## Pld3 – GM01519p in Drosophila melanogaster [Q9VIF2]

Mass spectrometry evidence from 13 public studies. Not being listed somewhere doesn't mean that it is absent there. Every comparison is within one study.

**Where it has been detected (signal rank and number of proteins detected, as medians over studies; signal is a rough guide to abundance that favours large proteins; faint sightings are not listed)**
midgut; #530 of 1900 (2 studies, 450 to 610)
whole body; #990 of 4300 (2 studies, 960 to 1000)
testis; #1500 of 5700 (1 study)
head; #1500 of 5100 (2 studies, 1100 to 1800)
flight muscle; #1000 of 2200 (1 study)
male accessory gland; #960 of 1500 (1 study)
larva; #1900 of 5100 (2 studies, 1100 to 2700)
prepupa; #2200 of 6900 (1 study)

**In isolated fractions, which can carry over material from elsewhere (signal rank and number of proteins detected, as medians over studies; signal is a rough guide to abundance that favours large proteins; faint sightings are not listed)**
L2-4 cells, membranes; #1100 of 3900 (1 study)

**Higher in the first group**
POLγ exonuclease-deficient mtDNA mutator vs tamas wild-type control [fat body of third instar Drosophila melanogaster larvae]: 2.1× (n=4)
salm knockdown vs wild type [indirect flight muscles of adult Drosophila melanogaster]: 1.6× (n=2)
POLγ exonuclease-deficient mtDNA mutator vs tamas wild-type control [whole third instar Drosophila melanogaster larvae]: 1.8× (n=4)
RpS3 heterozygous mutant vs wild type [wing imaginal discs of third-instar larvae of Drosophila melanogaster]: 1.7× (n=3)

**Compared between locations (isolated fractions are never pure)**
jump muscle vs flight muscle [Drosophila melanogaster]: 2.4× higher (n=2)